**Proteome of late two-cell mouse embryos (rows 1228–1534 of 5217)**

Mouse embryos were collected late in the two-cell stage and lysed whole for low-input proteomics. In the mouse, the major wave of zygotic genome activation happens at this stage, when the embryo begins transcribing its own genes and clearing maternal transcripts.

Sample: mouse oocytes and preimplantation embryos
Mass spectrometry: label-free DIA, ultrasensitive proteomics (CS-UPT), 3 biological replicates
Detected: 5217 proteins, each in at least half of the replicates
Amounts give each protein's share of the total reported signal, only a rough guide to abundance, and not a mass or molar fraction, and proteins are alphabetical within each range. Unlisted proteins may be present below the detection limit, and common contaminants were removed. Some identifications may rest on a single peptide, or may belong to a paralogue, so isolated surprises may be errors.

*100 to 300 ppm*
Gene	Protein
Abce1	ATP-binding cassette sub-family E member 1
Acad11	Acyl-CoA dehydrogenase family member 11
Aimp2	Aminoacyl tRNA synthase complex-interacting multifunctional protein 2
Api5	Apoptosis inhibitor 5
Camk2g	Calcium/calmodulin-dependent protein kinase type II subunit gamma
Cenpe	Centromere-associated protein E
Chek1	Serine/threonine-protein kinase Chk1
Cobll1	Cordon-bleu protein-like 1
Coro7	Coronin-7
Ctsd	Cathepsin D
Dek	Protein DEK
Dnajb4	DnaJ homolog subfamily B member 4
Eif2b1	Translation initiation factor eIF2B subunit alpha
Eif3e	Eukaryotic translation initiation factor 3 subunit E
Fmnl3	Formin-like protein 3
Gnpda1	Glucosamine-6-phosphate deaminase 1
Hgs	Hepatocyte growth factor-regulated tyrosine kinase substrate
Kif1a	Kinesin-like protein KIF1A
Lrrc8e	Volume-regulated anion channel subunit LRRC8E
Lsm14b	Protein LSM14 homolog B
Lypla1	Acyl-protein thioesterase 1
Nolc1	Nucleolar and coiled-body phosphoprotein 1
Nploc4	Nuclear protein localization protein 4 homolog
Pgm2	Phosphopentomutase
Phex	Phosphate-regulating neutral endopeptidase PHEX
Pigs	GPI-anchor transamidase component PIGS
Plxna1	Plexin-A1
Pmm2	Phosphomannomutase 2
Ppip5k2	Inositol hexakisphosphate and diphosphoinositol-pentakisphosphate kinase 2
Ppp2r2d	Serine/threonine-protein phosphatase 2A 55 kDa regulatory subunit B delta isoform
Psmd13	26S proteasome non-ATPase regulatory subunit 13
Rbbp7	Histone-binding protein RBBP7
Reep2	Receptor expression-enhancing protein 2
Rpl26	Large ribosomal subunit protein uL24
Rsl1d1	Ribosomal L1 domain-containing protein 1
Rubcn	Run domain Beclin-1-interacting and cysteine-rich domain-containing protein
Sar1a	Small COPII coat GTPase SAR1A
Sec13	Protein SEC13 homolog
Smc2	Structural maintenance of chromosomes protein 2
Srpk1	SRSF protein kinase 1
Supt16h	FACT complex subunit SPT16
Syngr3	Synaptogyrin-3
Tbcc	Tubulin-specific chaperone C
Tm7sf3	Transmembrane 7 superfamily member 3
Tuba1c	Tubulin alpha-1C chain
Ubl7	Ubiquitin-like protein 7
Ufc1	Ubiquitin-fold modifier-conjugating enzyme 1
Wasl	Actin nucleation-promoting factor WASL
Zw10	Centromere/kinetochore protein zw10 homolog

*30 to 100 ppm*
Gene name	Name
Abi1	Abl interactor 1
Acad9	Complex I assembly factor ACAD9, mitochondrial
Add2	Beta-adducin
Ahcyl2	Putative adenosylhomocysteinase 3
Ahsa2	Activator of 90 kDa heat shock protein ATPase homolog 2
Aimp1	Aminoacyl tRNA synthase complex-interacting multifunctional protein 1
Akt3	RAC-gamma serine/threonine-protein kinase
Aldh5a1	Succinate-semialdehyde dehydrogenase, mitochondrial
Ankfy1	Rabankyrin-5
Ap2s1	AP-2 complex subunit sigma
Ap3s1	AP-3 complex subunit sigma-1
Apip	Methylthioribulose-1-phosphate dehydratase
Arfip1	Arfaptin-1
Arhgef7	Rho guanine nucleotide exchange factor 7
Arl8a	ADP-ribosylation factor-like protein 8A
Armc1	Armadillo repeat-containing protein 1
Arpc2	Actin-related protein 2/3 complex subunit 2
Arpp19	cAMP-regulated phosphoprotein 19
Aspm	Abnormal spindle-like microcephaly-associated protein homolog
Atp5f1e	ATP synthase F(1) complex subunit epsilon, mitochondrial
Atp5mg	ATP synthase F(0) complex subunit g, mitochondrial
Atp6v1f	V-type proton ATPase subunit F
Atxn2l	Ataxin-2-like protein
Bcap31	B-cell receptor-associated protein 31
Bola1	BolA-like protein 1
Bscl2	Seipin
C3	Complement C3
Calb1	Calbindin
Cap1	Adenylyl cyclase-associated protein 1
Cc2d1a	Coiled-coil and C2 domain-containing protein 1A
Ccdc124	Coiled-coil domain-containing protein 124
Cep55	Centrosomal protein of 55 kDa
Chchd6	MICOS complex subunit Mic25
Chmp1b1	Charged multivesicular body protein 1B1
Chmp2b	Charged multivesicular body protein 2b
Ckap2	Cytoskeleton-associated protein 2
Clns1a	Methylosome subunit pICln
Cndp2	Cytosolic non-specific dipeptidase
Cnn3	Calponin-3
Cpne1	Copine-1
Crip2	Cysteine-rich protein 2
Crkl	Crk-like protein
Csde1	Cold shock domain-containing protein E1
Csnk1a1	Casein kinase I isoform alpha
Csnk2a2	Casein kinase II subunit alpha'
Csrp1	Cysteine and glycine-rich protein 1
Ctps2	CTP synthase 2
Cul3	Cullin-3
Cyfip1	Cytoplasmic FMR1-interacting protein 1
Cyth2	Cytohesin-2
Dbi	Acyl-CoA-binding protein
Dbnl	Drebrin-like protein
Dcun1d5	DCN1-like protein 5
Ddx17	Probable ATP-dependent RNA helicase DDX17
Ddx42	ATP-dependent RNA helicase DDX42
Ddx46	Probable ATP-dependent RNA helicase DDX46
Dnajb1	DnaJ homolog subfamily B member 1
Dnajb11	DnaJ homolog subfamily B member 11
Dnajc19	Mitochondrial import inner membrane translocase subunit TIM14
Dpp3	Dipeptidyl peptidase 3
Drg2	Developmentally-regulated GTP-binding protein 2
Dtymk	Thymidylate kinase
Eefsec	Selenocysteine-specific elongation factor
Eif3d	Eukaryotic translation initiation factor 3 subunit D
Eif3g	Eukaryotic translation initiation factor 3 subunit G
Eif3l	Eukaryotic translation initiation factor 3 subunit L
Eif5b	Eukaryotic translation initiation factor 5B
Ern1	Serine/threonine-protein kinase/endoribonuclease IRE1
Etfa	Electron transfer flavoprotein subunit alpha, mitochondrial
Fam107b	Protein FAM107B
Fbp1	Fructose-1,6-bisphosphatase 1
Fermt2	Fermitin family homolog 2
Fut11	GDP-fucose protein O-fucosyltransferase 4
Fxr2	RNA-binding protein FXR2
Galnt2	Polypeptide N-acetylgalactosaminyltransferase 2
Gemin5	Gem-associated protein 5
Gga3	ADP-ribosylation factor-binding protein GGA3
Gja1	Gap junction alpha-1 protein
Gmppb	Mannose-1-phosphate guanylyltransferase catalytic subunit beta
Gna11	Guanine nucleotide-binding protein subunit alpha-11
Gnb4	Guanine nucleotide-binding protein subunit beta-4
Grpel1	GrpE protein homolog 1, mitochondrial
Gsta2	Glutathione S-transferase A2
H1.8	Histone H1.8
Hat1	Histone acetyltransferase type B catalytic subunit
Hectd1	E3 ubiquitin-protein ligase HECTD1
Hint2	Adenosine 5'-monophosphoramidase HINT2
Hip1r	Huntingtin-interacting protein 1-related protein
Hist2h2aa1	Histone H2A type 2-A
Hmg20a	High mobility group protein 20A
Hmga2	High mobility group protein HMGI-C
Hnrnpd	Heterogeneous nuclear ribonucleoprotein D0
Hnrnpm	Heterogeneous nuclear ribonucleoprotein M
Hspa1b/Hspa1a	Heat shock 70 kDa protein 1B
Hspa1l	Heat shock 70 kDa protein 1-like
Htra1	Serine protease HTRA1
Htra2	Serine protease HTRA2, mitochondrial
Idh3g	Isocitrate dehydrogenase [NAD] subunit gamma 1, mitochondrial
Igf2bp3	Insulin-like growth factor 2 mRNA-binding protein 3
Itga6	Integrin alpha-6
Itsn2	Intersectin-2
Kiaa2013	Uncharacterized protein KIAA2013
Kif14	Kinesin-like protein KIF14
Kpna4	Importin subunit alpha-3
Kpna6	Importin subunit alpha-7
Kpna7	Importin subunit alpha-8
Laptm4a	Lysosomal-associated transmembrane protein 4A
Larp4	La-related protein 4
Limk2	LIM domain kinase 2
Lmna	Prelamin-A/C
Lsm2	U6 snRNA-associated Sm-like protein LSm2
Lsr	Lipolysis-stimulated lipoprotein receptor
Mapk9	Mitogen-activated protein kinase 9
Mat1a	S-adenosylmethionine synthase isoform type-1
Mgp	Matrix Gla protein
Mmab	Corrinoid adenosyltransferase MMAB
Mms19	MMS19 nucleotide excision repair protein homolog
Msh2	DNA mismatch repair protein Msh2
Msh6	DNA mismatch repair protein Msh6
Mthfd2	Bifunctional methylenetetrahydrofolate dehydrogenase/cyclohydrolase, mitochondrial
Mtr	Methionine synthase
Naa10	N-alpha-acetyltransferase 10
Nbr1	Next to BRCA1 gene 1 protein
Nceh1	Neutral cholesterol ester hydrolase 1
Ndc1	Nucleoporin NDC1
Ndufa12	NADH dehydrogenase [ubiquinone] 1 alpha subcomplex subunit 12
Ndufa2	NADH dehydrogenase [ubiquinone] 1 alpha subcomplex subunit 2
Ndufa7	NADH dehydrogenase [ubiquinone] 1 alpha subcomplex subunit 7
Ndufb3	NADH dehydrogenase [ubiquinone] 1 beta subcomplex subunit 3
Ndufb4	NADH dehydrogenase [ubiquinone] 1 beta subcomplex subunit 4
Ndufb6	NADH dehydrogenase [ubiquinone] 1 beta subcomplex subunit 6
Ndufb8	NADH dehydrogenase [ubiquinone] 1 beta subcomplex subunit 8, mitochondrial
Ndufs2	NADH dehydrogenase [ubiquinone] iron-sulfur protein 2, mitochondrial
Nomo1	BOS complex subunit NOMO1
Nono	Non-POU domain-containing octamer-binding protein
Nsun2	RNA cytosine C(5)-methyltransferase NSUN2
Nudt14	Uridine diphosphate glucose pyrophosphatase NUDT14
Nup133	Nuclear pore complex protein Nup133
Ociad1	OCIA domain-containing protein 1
P01864	Ig gamma-2A chain C region secreted form
Pak2	Serine/threonine-protein kinase PAK 2
Pard3	Partitioning defective 3 homolog
Pex5	Peroxisomal targeting signal 1 receptor
Pex6	Peroxisomal ATPase PEX6
Pfas	Phosphoribosylformylglycinamidine synthase
Pgk2	Phosphoglycerate kinase 2
Pgrmc1	Membrane-associated progesterone receptor component 1
Phf14	PHD finger protein 14
Phf5a	PHD finger-like domain-containing protein 5A
Pik3c3	Phosphatidylinositol 3-kinase catalytic subunit type 3
Pip4k2c	Phosphatidylinositol 5-phosphate 4-kinase type-2 gamma
Pitpnb	Phosphatidylinositol transfer protein beta isoform
Plk1	Serine/threonine-protein kinase PLK1
Ppid	Peptidyl-prolyl cis-trans isomerase D
Ppif	Peptidyl-prolyl cis-trans isomerase F, mitochondrial
Ppme1	Protein phosphatase methylesterase 1
Ppp5c	Serine/threonine-protein phosphatase 5
Ppp6c	Serine/threonine-protein phosphatase 6 catalytic subunit
Prdx6	Peroxiredoxin-6
Prkcd	Protein kinase C delta type
Prpf19	Pre-mRNA-processing factor 19
Psme3ip1	PSME3-interacting protein
Psme4	Proteasome activator complex subunit 4
Ptgfrn	Prostaglandin F2 receptor negative regulator
Ptgis	Prostacyclin synthase
Ptpa	Serine/threonine-protein phosphatase 2A activator
Ptpn18	Tyrosine-protein phosphatase non-receptor type 18
Pts	6-pyruvoyl tetrahydrobiopterin synthase
Pttg1ip	Pituitary tumor-transforming gene 1 protein-interacting protein
Rab33b	Ras-related protein Rab-33B
Rab4b	Ras-related protein Rab-4B
Rac3	Ras-related C3 botulinum toxin substrate 3
Rangap1	Ran GTPase-activating protein 1
Rap1b	Ras-related protein Rap-1b
Rars2	Probable arginine--tRNA ligase, mitochondrial
Rasa2	Ras GTPase-activating protein 2
Rnf126	E3 ubiquitin-protein ligase RNF126
Rock1	Rho-associated protein kinase 1
Rpa3	Replication protein A 14 kDa subunit
Rpe	Ribulose-phosphate 3-epimerase
Rpl28	Large ribosomal subunit protein eL28
Rpl36a	Large ribosomal subunit protein eL42
Rpl39	Large ribosomal subunit protein eL39
Rpl5	Large ribosomal subunit protein uL18
Rps10	Small ribosomal subunit protein eS10
Rps26	Small ribosomal subunit protein eS26
Rps29	Small ribosomal subunit protein uS14
Rps6ka1	Ribosomal protein S6 kinase alpha-1
Rrm1	Ribonucleoside-diphosphate reductase large subunit
RTRAF	RNA transcription, translation and transport factor protein
Sae1	SUMO-activating enzyme subunit 1
Sec16a	Protein transport protein Sec16A
Serinc5	Serine incorporator 5
Sh3gl1	Endophilin-A2
Shcbp1	SHC SH2 domain-binding protein 1
Slain1	SLAIN motif-containing protein 1
Slc25a10	Mitochondrial dicarboxylate carrier
Slc35b2	Adenosine 3'-phospho 5'-phosphosulfate transporter 1
Slco3a1	Solute carrier organic anion transporter family member 3A1
Smc1a	Structural maintenance of chromosomes protein 1A
Smc4	Structural maintenance of chromosomes protein 4
Snrpd2	Small nuclear ribonucleoprotein Sm D2
Snx18	Sorting nexin-18
Sorbs1	Sorbin and SH3 domain-containing protein 1
Spag1	Sperm-associated antigen 1
Srp19	Signal recognition particle 19 kDa protein
Srpra	Signal recognition particle receptor subunit alpha
Ssh3	Protein phosphatase Slingshot homolog 3
Stambp	STAM-binding protein
Stx5	Syntaxin-5
Sumo1	Small ubiquitin-related modifier 1
Syncrip	Heterogeneous nuclear ribonucleoprotein Q
Taf7	Transcription initiation factor TFIID subunit 7
Tdrkh	Tudor and KH domain-containing protein
Tfrc	Transferrin receptor protein 1
Thnsl1	Threonine synthase-like 1
Timm10	Mitochondrial import inner membrane translocase subunit Tim10
Tmco1	Calcium load-activated calcium channel
Tmem135	Transmembrane protein 135
Tmem245	Transmembrane protein 245
Tmpo	Lamina-associated polypeptide 2, isoforms beta/delta/epsilon/gamma
Tnks1bp1	182 kDa tankyrase-1-binding protein
Tonsl	Tonsoku-like protein
Top1	DNA topoisomerase 1
Tpm3	Tropomyosin alpha-3 chain
Tpr	Nucleoprotein TPR
Trappc1	Trafficking protein particle complex subunit 1
Trappc5	Trafficking protein particle complex subunit 5
Trrap	Transformation/transcription domain-associated protein
Tsnax	Translin-associated protein X
Ttc4	Tetratricopeptide repeat protein 4
Ttk	Dual specificity protein kinase TTK
Uba3	NEDD8-activating enzyme E1 catalytic subunit
Ube2d2	Ubiquitin-conjugating enzyme E2 D2
Ube2o	(E3-independent) E2 ubiquitin-conjugating enzyme UBE2O
Ube2q2	Ubiquitin-conjugating enzyme E2 Q2
Ube2t	Ubiquitin-conjugating enzyme E2 T
Ube2w	Ubiquitin-conjugating enzyme E2 W
Ubl5	Ubiquitin-like protein 5
Ugp2	UTP--glucose-1-phosphate uridylyltransferase
Uvrag	UV radiation resistance-associated protein
Vamp3	Vesicle-associated membrane protein 3
Vcpip1	Deubiquitinating protein VCPIP1
Vps4b	Vacuolar protein sorting-associated protein 4B
Wasf2	Actin-binding protein WASF2
Wdr26	WD repeat-containing protein 26
Wdr37	WD repeat-containing protein 37
Wdr48	WD repeat-containing protein 48
Wipi2	WD repeat domain phosphoinositide-interacting protein 2
Wtap	Pre-mRNA-splicing regulator WTAP
Wwc2	Protein WWC2
Xrn2	5'-3' exoribonuclease 2
Ybx1	Y-box-binding protein 1
Ythdc1	YTH domain-containing protein 1
Ythdf3	YTH domain-containing family protein 3
Zbtb8os	Protein archease
Znf622	Cytoplasmic 60S subunit biogenesis factor ZNF622
Zpr1	Zinc finger protein ZPR1